# Prostaglandin F2 receptor negative regulator (I79_006863), Cricetulus griseus

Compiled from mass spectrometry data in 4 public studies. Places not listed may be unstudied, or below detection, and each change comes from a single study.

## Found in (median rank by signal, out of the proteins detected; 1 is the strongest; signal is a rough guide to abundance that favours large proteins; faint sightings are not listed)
CHO-K1GS cells	rank 520 of 4700 (1 study)
CHO-K1 cells	rank 1400 of 4400 (3 studies, 770 to 2600)

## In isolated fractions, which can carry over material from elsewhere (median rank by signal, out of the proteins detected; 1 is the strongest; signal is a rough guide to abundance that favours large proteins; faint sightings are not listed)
CHO cells, subcellular fractions pooled	rank 48 of 4600 (1 study)